## PP_5703 (Type 3 effector HopPmaJ), Pseudomonas putida [A0A140FWQ5]

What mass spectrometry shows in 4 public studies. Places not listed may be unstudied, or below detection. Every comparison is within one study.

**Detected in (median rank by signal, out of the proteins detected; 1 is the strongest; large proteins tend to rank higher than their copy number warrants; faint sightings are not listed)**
• cultured cells [no. 990 of 2400 (4 studies, 430 to 1800)]

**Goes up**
• 0.2 mM NaF vs no NaF in crcB deletion — Pseudomonas putida KT2440 cells in early exponential growth — 1.6-fold (n=3)

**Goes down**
• 50 uM PQQ vs DMSO, start-phase culture — Pseudomonas putida KT2440 cells — 1.7-fold (n=4)